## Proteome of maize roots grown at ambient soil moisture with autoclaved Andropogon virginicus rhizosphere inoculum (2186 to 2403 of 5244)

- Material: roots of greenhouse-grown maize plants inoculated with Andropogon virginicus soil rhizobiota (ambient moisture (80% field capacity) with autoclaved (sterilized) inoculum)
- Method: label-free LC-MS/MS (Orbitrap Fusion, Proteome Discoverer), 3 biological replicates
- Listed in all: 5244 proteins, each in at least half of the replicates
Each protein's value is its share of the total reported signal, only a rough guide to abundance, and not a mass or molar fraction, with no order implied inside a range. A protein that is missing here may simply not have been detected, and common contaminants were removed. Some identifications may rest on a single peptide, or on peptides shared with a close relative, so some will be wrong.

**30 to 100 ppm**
- NADH dehydrogenase [ubiquinone] 1 beta subcomplex subunit 7 (A0A317Y701)
- submitted name: Protein RETICULATA-RELATED 1, chloroplastic (A0A3L6D6J5)
- Signal peptidase I (A0A3L6DV63)
- submitted name: Alcohol dehydrogenase-like 6 (A0A3L6F1V5)
- submitted name: Cell division cycle 5-like protein (A0A3L6FAS3)
- submitted name: Actin-interacting protein 1-2 (A0A3L6FNP4)
- submitted name: Tubulin-folding cofactor B (A0A3L6FW10)
- submitted name: ABC transporter C family member 14 (A0A3L6FYB2)
- submitted name: Bowman-Birk type bran trypsin inhibitor (A0A3L6G192)
- submitted name: Calcineurin B-like protein 6 (A0A3L6G6G6)
- submitted name: ABC transporter F family member 4 (ABCF4_1) [A0A3L6DVD3]
- Auxin-binding protein 4 (ABP4) [P33488]
- Acyl-coenzyme A oxidase (ACX3) [A0A3L6FCK4]
- Aminoaldehyde dehydrogenase 2 (AMADH2) [C6KEM4]
- Alpha-amylase (AMY1.1_2) [A0A3L6E1N5]
- Asparagine synthetase [glutamine-hydrolyzing] (asn1) [B4FFJ0]
- submitted name: Chaperone protein dnaJ 10 (ATJ10_4) [A0A317YFR2]
- H(+)-transporting two-sector ATPase (atpB_1) [A0A3L6D6J4]
- DAO domain-containing protein (B4FBD5)
- T-complex protein 1 subunit zeta 1 (B4FF57)
- FAS1 domain-containing protein (B4FYT9)
- MICOS complex subunit Mic10 (B6SID3)
- Uncharacterized protein (B6SJ01)
- submitted name: Mitochondrial import receptor subunit TOM20 (B6SK40)
- submitted name: Ubiquinol-cytochrome c reductase complex 8.0 kDa protein (B6SPL8)
- submitted name: BRASSINOSTEROID INSENSITIVE 1-associated receptor kinase 1 (B6SQE5)
- Uncharacterized protein (B6SRM5)
- Serine/threonine-protein phosphatase 2A 55 kDa regulatory subunit B (B6SW46)
- submitted name: Protease 2 (B6SW49)
- submitted name: Grx_S15.1-glutaredoxin subgroup II (B6T1X5)
- N-acyl-L-amino-acid amidohydrolase (B6T4W6)
- submitted name: LSM7-like (B6T6E9)
- Xylulose kinase (B6T9R4)
- submitted name: Carbamoyl-phosphate synthase small chain (B6TA70)
- submitted name: USP family protein (B6TBM4)
- Ferredoxin--NADP reductase, chloroplastic (B6TD64)
- submitted name: Glycine-rich RNA-binding protein 2 (B6TDT8)
- submitted name: Isocitrate dehydrogenase subunit 1 (B6TJD7)
- submitted name: Glutathione S-transferase GSTU6 (B6TK27)
- Thioredoxin reductase (B6TPI3)
- submitted name: Carbonyl reductase 3 (B6TRS7)
- Peptidyl-prolyl cis-trans isomerase (B6TVY3)
- submitted name: Glutathione S-transferase, C-terminal domain containing protein (B6TXQ4)
- Phosphoserine aminotransferase (B6TXR8)
- submitted name: Transposon protein (B6U2S6)
- Signal sequence receptor subunit alpha (B6U444)
- Phosphotransferase (B6U4K6)
- Alpha-L-fucosidase (B6UDD6)
- Pyruvate dehydrogenase E1 component subunit alpha (B6UI91)
- 3'(2'),5'-bisphosphate nucleotidase (B8A2R2)
- submitted name: Blue copper protein (BCP_4) [A0A3L6DBC6]
- Serine/threonine-protein phosphatase (BSL2_8) [A0A317Y2J4]
- (S)-2-hydroxy-acid oxidase (C0HF24)
- O-methyltransferase ZRP4 (C0P461)
- Macro domain-containing protein (C0PAT3)
- submitted name: Casein kinase II alpha subunit (CK2) [Q9ZR52]
- Copper transporter (COPT5.1_1) [A0A3L6DUT1]
- Calreticulin (CRT3_0) [A0A3L6EBV0]
- submitted name: Cullin-4B (Cul4b) [A0A317YE97]
- 1-deoxy-D-xylulose-5-phosphate reductoisomerase (dxr) [Q9FXZ7]
- Eukaryotic translation initiation factor 6 (EIF6-2_1) [A0A317Y6E5]
- ER membrane protein complex subunit 2 (emc2-a_1) [A0A3L6ER59]
- submitted name: Sugar transporter protein ERD6-S (ERD6) [F0UXL1]
- submitted name: Naringenin,2-oxoglutarate 3-dioxygenase (FL3H) [A0A3L6FV08]
- Glutamate decarboxylase (GAD1_2) [A0A317Y678]
- submitted name: Glutathione S-transferase T1 (GSTT1_2) [A0A317YH73]
- submitted name: Glucuronoxylan 4-O-methyltransferase 3 (GXM3) [A0A3L6G7P5]
- Histidinol dehydrogenase, chloroplastic (HDH) [A0A317Y1V8]
- submitted name: Heat shock protein 14 (HSP70-14_0) [A0A3L6E6E6]
- Proteasome subunit alpha type (LOC100191154) [B4F7U0]
- submitted name: ARM repeat superfamily protein (LOC100191403) [C0PGI4]
- Pyridoxal phosphate homeostasis protein (LOC100191932) [B4FAQ2]
- submitted name: Peroxisomal membrane protein 11C (LOC100192700) [B4FCB9]
- Purple acid phosphatase (LOC100193518) [B4FFA5]
- Coatomer subunit gamma (LOC100194138) [B6SV32]
- submitted name: 60S ribosomal protein L12-3 (LOC100216970) [B4FN19]
- submitted name: Ras-related protein RABB1a (LOC100217047) [B4FL36]
- submitted name: Syntaxin-51 (LOC100217094) [B4FLD1]
- submitted name: Thioredoxin domain-containing protein 9-like protein (LOC100272276) [A0A1D6Q0H2]
- submitted name: Proline-rich spliceosome-associated (PSP) family protein (LOC100272396) [B4FNE5]
- submitted name: S-adenosyl-L-methionine-dependent methyltransferase superfamily protein (LOC100272508) [A0A1D6I6D3]
- submitted name: Hydroxyproline-rich glycoprotein family protein (LOC100272926) [B4F9U9]
- submitted name: Alba DNA/RNA-binding protein (LOC100273027) [B4FSE0]
- Fructose-bisphosphate aldolase (LOC100273196) [B4FTI5]
- submitted name: Myosin heavy chain-related (LOC100273319) [B4FUJ6]
- Nucleoid-associated protein (LOC100273390) [B4FV74]
- submitted name: Protein binding protein (LOC100273542) [B6TA85]
- Mitochondrial pyruvate carrier (LOC100273562) [B4FWA7]
- Protein-lysine N-methyltransferase ZEAMMB73_Zm00001d043827 (LOC100274302) [A0A1D6NFB2]
- submitted name: SecY protein transport family protein (LOC100276798) [A0A1D6L5Q6]
- submitted name: Pentatricopeptide repeat-containing protein mitochondrial (LOC100276814) [A0A1D6F0G6]
- Ubiquitin thioesterase OTU1 (LOC100279494) [B6U242]
- submitted name: BURP domain protein RD22 (LOC100279974) [B8A121]
- submitted name: SEC1 family transport protein SLY1 (LOC100280268) [B6SSJ8]
- submitted name: Major pollen allergen Car b 1 isoforms 1A and 1B (LOC100280979) [B6SQM0]
- submitted name: (+)-neomenthol dehydrogenase (LOC100281076) [B4FSX7]
- submitted name: Ligatin (LOC100281351) [B6SUK1]
- 40S ribosomal protein S25 (LOC100281626) [B6SX33]
- submitted name: Metal-dependent phosphohydrolase (LOC100281834) [B6SZF0]
- Peroxidase (LOC100282124) [B6T3V1]
- Small nuclear ribonucleoprotein-associated protein (LOC100282140) [A0A1D6HT10]
- Dirigent protein (LOC100282340) [B6T6D2]
- Phospholipid scramblase (LOC100282688) [B6TAD3]
- Inositol-1-monophosphatase (LOC100283131) [B6TEX0]
- Proteasome subunit alpha type (LOC100283546) [B6TJB6]
- submitted name: Serine/threonine-protein phosphatase 2A 65 kDa regulatory subunit A beta isoform (LOC100283785) [B6TLT1]
- submitted name: Ferredoxin (LOC100284586) [B6TVC7]
- submitted name: Cysteine proteinases superfamily protein (LOC100284877) [B6TV98]
- submitted name: Bifunctional inhibitor/lipid-transfer protein/seed storage 2S albumin superfamily protein (LOC100284997) [B4G0B0]
- submitted name: Ubiquitin family protein (LOC100285089) [B6U0P5]
- submitted name: Calcium lipid binding protein-like (LOC100285684) [B6TBV7]
- submitted name: Translation machinery associated TMA7 (LOC100303964) [B6T191]
- Protein CutA, chloroplastic (LOC100304379) [C0HF92]
- submitted name: NADH dehydrogenase [ubiquinone] 1 beta subcomplex subunit 3-A (LOC100381333) [B4FFU4]
- submitted name: Trafficking protein particle complex II-specific subunit 130-like protein (LOC100381936) [A0A1D6MXF2]
- submitted name: Pentatricopeptide repeat-containing protein (LOC100381976) [C0P3B4]
- E1 ubiquitin-activating enzyme (LOC100382860) [A0A1D6EJ39]
- MHD domain-containing protein (LOC100383614) [C0PHP0]
- submitted name: ARM repeat superfamily protein (LOC100383753) [A0A1D6JWX6]
- submitted name: Ankyrin repeat domain-containing protein 2A (LOC100502367) [A0A1D6I8E8]
- submitted name: Thioredoxin (LOC100856910) [B6SL60]
- Low-temperature-induced 65 kDa protein (LOC103626123) [A0A1D6GNF8]
- submitted name: Sorting nexin 2B (LOC103630267) [A0A1D6M2Q6]
- submitted name: Putative casein kinase family protein (LOC103630795) [A0A1D6ME26]
- submitted name: Disease resistance protein RPM1 (LOC103634303) [A0A1D6ICC2]
- submitted name: DNA binding protein (LOC103634469) [A0A1D6JYA9]
- Exocyst complex component SEC5 (LOC103641640) [K7U3F5]
- Non-specific serine/threonine protein kinase (LOC103642057) [A0A1D6JEH7]
- 26S proteasome non-ATPase regulatory subunit 1 homolog (LOC103645964) [A0A1D6E023]
- Aconitate hydratase (LOC103647708) [A0A1D6EWX3]
- 26S proteasome non-ATPase regulatory subunit 2 homolog (LOC103654920) [K7UFV4]
- submitted name: Plant intracellular Ras-group-related LRR protein 4 (LOC109942247) [A0A1D6P6J2]
- Prohibitin (LOC541818) [B4FMS7]
- submitted name: Histone deacetylase 2b (LOC542355) [B6SK06]
- Pyruvate dehydrogenase E1 component subunit alpha (LOC732791) [B4FGJ4]
- Lipoxygenase (LOX1.1_0) [A0A3L6FBM0]
- submitted name: Molybdate transporter 1 (MOT1_2) [A0A3L6E1X9]
- NADH-ubiquinone oxidoreductase chain 4 (nad4) [Q1KK93]
- submitted name: HMG-like nucleosome/chromatin assembly factor D (nfd104) [Q8W511]
- submitted name: Nitrilase 1 (NIT1) [Q6YDN0]
- submitted name: DEAD-box ATP-dependent RNA helicase 40 (Os01g0549400_0) [A0A3L6FH04]
- submitted name: Oryzain alpha chain (Os04g0650000_3) [A0A3L6FR63]
- submitted name: U2 small nuclear ribonucleoprotein B (OsI_11177_1) [A0A3L6DCZ6]
- submitted name: Prolyl 4-hydroxylase 8-5 (P4H8-5) [G4XT60]
- Peroxidase (PER2_11) [A0A317YF05]
- submitted name: Phytase (PHYT I) [Q9T0N7]
- Aquaporin PIP1-1 (PIP1-1) [Q41870]
- AIR carboxylase (PURKE_1) [A0A3L6FAX4]
- submitted name: Vesicle-associated protein 1-2 (PVA12_4) [A0A3L6EKZ8]
- submitted name: DNA repair RAD52-like protein 1, mitochondrial (RAD52-1_1) [A0A3L6DJI1]
- submitted name: Protein RETICULATA-RELATED 3, chloroplastic (RER3_1) [A0A3L6FCP1]
- submitted name: Disease resistance protein RPM1 (RPM1_2) [A0A3L6F3K7]
- submitted name: Arginine/serine-rich splicing factor RS2Z37A transcript I (RS2Z37A) [C4JAI1]
- submitted name: Exocyst complex component 5 (SEC10) [A0A3L6FIC1]
- Serine hydroxymethyltransferase (SHM4_5) [A0A317YHR7]
- Bidirectional sugar transporter SWEET (SWEET4_1) [A0A3L6EG57]
- submitted name: Villin-5 (VLN5_2) [A0A3L6FV92]
- submitted name: COP9 signalosome complex subunit 5b (ZEAMMB73_Zm00001d002027) [A0A1D6DVR5]
- submitted name: Argonaute1c (ZEAMMB73_Zm00001d002650) [A0A1D6E2X4]
- submitted name: 60 kDa jasmonate-induced protein (ZEAMMB73_Zm00001d004591) [A0A1D6EGG0]
- submitted name: Galactono lactone dehydrogenase1 (ZEAMMB73_Zm00001d004956) [A0A1D6EIA5]
- submitted name: COX VIIa-like protein (ZEAMMB73_Zm00001d007059) [B6SQE1]
- submitted name: Nuclear pore complex protein NUP98A (ZEAMMB73_Zm00001d007065) [A0A1D6F2M9]
- submitted name: Argonaute4a (ZEAMMB73_Zm00001d008249) [A0A1D6FB88]
- submitted name: Putative clathrin assembly protein (ZEAMMB73_Zm00001d009452) [A0A1D6FJI2]
- submitted name: Endoplasmic reticulum vesicle transporter protein (ZEAMMB73_Zm00001d010639) [A0A1D6FSK3]
- Protein DETOXIFICATION (ZEAMMB73_Zm00001d013809) [A0A1D6GMC8]
- submitted name: Ubiquitin-conjugating enzyme E2 4 (ZEAMMB73_Zm00001d014108) [A0A1D6GPX9]
- submitted name: Stress-induced protein kinase1 (ZEAMMB73_Zm00001d016783) [C0PKQ6]
- submitted name: 2-methoxy-6-polyprenyl-14-benzoquinol methylase mitochondrial (ZEAMMB73_Zm00001d019036) [A0A1D6HUM0]
- submitted name: Protein C2-DOMAIN ABA-RELATED 4 (ZEAMMB73_Zm00001d021529) [A0A1D6IBV9]
- DUF4057 domain-containing protein (ZEAMMB73_Zm00001d022190) [A0A1D6IK82]
- submitted name: Putative histone-arginine methyltransferase 1.4 (ZEAMMB73_Zm00001d022469) [A0A1D6IN33]
- submitted name: 3-dehydroquinate synthase chloroplastic (ZEAMMB73_Zm00001d022622) [A0A1D6IPW4]
- submitted name: Histone H3.2 (ZEAMMB73_Zm00001d025381) [K7U3E1]
- submitted name: Calcium-transporting ATPase 9 plasma membrane-type (ZEAMMB73_Zm00001d026253) [A0A1D6JDM1]
- submitted name: p-loop containing nucleoside triphosphate hydrolase superfamily protein (ZEAMMB73_Zm00001d029375) [A0A1D6K4P0]
- ATP-dependent Clp protease proteolytic subunit (ZEAMMB73_Zm00001d030149) [A0A1D6KA96]
- Diadenosine tetraphosphate synthetase (ZEAMMB73_Zm00001d031674) [A0A1D6KKI8]
- submitted name: Auxin-repressed 12.5 kDa protein (ZEAMMB73_Zm00001d032422) [B6TQX4]
- submitted name: Transportin MOS14 (ZEAMMB73_Zm00001d032699) [A0A1D6KT21]
- submitted name: Protein NRT1/ PTR FAMILY 2.9 (ZEAMMB73_Zm00001d033528) [A0A1D6KZH0]
- submitted name: 40S ribosomal protein S29 (ZEAMMB73_Zm00001d035312) [A0A1D6LFE5]
- Glutamate--cysteine ligase (ZEAMMB73_Zm00001d035445) [A0A1D6LGF1]
- submitted name: Pumilio homolog 3 (ZEAMMB73_Zm00001d035679) [A0A1D6LHT7]
- submitted name: Polypyrimidine tract-binding protein homolog 3 (ZEAMMB73_Zm00001d038318) [A0A1D6M5G2]
- submitted name: NF-YB-like protein (ZEAMMB73_Zm00001d038397) [A0A1D6M653]
- Structural maintenance of chromosomes protein (ZEAMMB73_Zm00001d039189) [A0A1D6MEC9]
- Aspartokinase (ZEAMMB73_Zm00001d042264) [A0A1D6N2E9]
- Pectinesterase (ZEAMMB73_Zm00001d042625) [A0A1D6N5J4]
- V-type proton ATPase subunit C (ZEAMMB73_Zm00001d044665) [B4G0U0]
- submitted name: Alpha/beta-Hydrolases superfamily protein (ZEAMMB73_Zm00001d044704) [A0A1D6NQW0]
- Serine/threonine-protein phosphatase 2A activator (ZEAMMB73_Zm00001d044866) [A0A1D6NRY3]
- submitted name: ACS-like protein (ZEAMMB73_Zm00001d045295) [A0A1D6NV39]
- submitted name: Multidrug resistance protein associated1 (ZEAMMB73_Zm00001d046226) [A0A1D6P1J5]
- submitted name: Tryptophan synthase beta type 2 (ZEAMMB73_Zm00001d046676) [A0A1D6P4E8]
- submitted name: Protein SPIRAL1 (ZEAMMB73_Zm00001d047282) [A0A1D6P8A0]
- Glucose-6-phosphate 1-dehydrogenase (ZEAMMB73_Zm00001d047587) [A0A1D6PBP5]
- submitted name: Aquaporin TIP3.1 (ZEAMMB73_Zm00001d048520) [A0A1D6PLK4]
- submitted name: THO complex subunit 4C (ZEAMMB73_Zm00001d050357) [A0A1D6Q1A8]
- Clathrin heavy chain (ZEAMMB73_Zm00001d052308) [A0A1D6QFT5]
- submitted name: Cysteine-rich receptor-like protein kinase 6 (ZEAMMB73_Zm00001d052989) [A0A1D6QLC9]
- Armadillo-like repeats domain-containing protein (Zm00014a_001955) [A0A3L6G2J5]
- Ubiquitin carboxyl-terminal hydrolase (Zm00014a_003878) [A0A3L6F1R6]
- Ubiquinone biosynthesis protein (Zm00014a_006017) [A0A317Y163]
- DCD domain-containing protein (Zm00014a_007252) [A0A3L6F6P9]
- NADH-cytochrome b5 reductase (Zm00014a_013642) [A0A3L6E752]
- submitted name: Mannose-1-phosphate guanyltransferase alpha (Zm00014a_016279) [A0A317YCJ7]
- submitted name: Cell division protein FtsZ 2-1, chloroplastic (Zm00014a_017253) [A0A3L6G5A1]
- Proteasome subunit alpha type (Zm00014a_021310) [A0A3L6FNE2]
- Glucosidase 2 subunit beta (Zm00014a_023645) [A0A3L6DTM7]
- Seed maturation protein PM41 (Zm00014a_026098) [A0A3L6FIN8]
- submitted name: Putative methyltransferase PMT26 (Zm00014a_027506) [A0A3L6DK46]
- MtN19-like protein (Zm00014a_031754) [A0A317YBQ8]
- Conserved oligomeric Golgi complex subunit 1 (Zm00014a_031899) [A0A3L6FGB5]
- Uncharacterized protein (Zm00014a_033509) [A0A3L6GC13]
- 5'-phosphoribosylglycinamide transformylase (Zm00014a_042506) [A0A3L6FSH1]
- TLDc domain-containing protein (Zm00014a_043794) [A0A3L6FTY6]